**Danio rerio srrm1 Serine/arginine repetitive matrix 1 [E7F1X7]**

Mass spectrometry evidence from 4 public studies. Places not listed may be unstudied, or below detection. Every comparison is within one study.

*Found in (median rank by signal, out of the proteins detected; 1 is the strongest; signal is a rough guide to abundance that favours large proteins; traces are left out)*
• sperm; #1600 of 4700 (1 study)
• larval trunk; #2400 of 5700 (1 study)
• PAC2 cells; #3400 of 6400 (1 study)
• liver; #3500 of 5200 (1 study)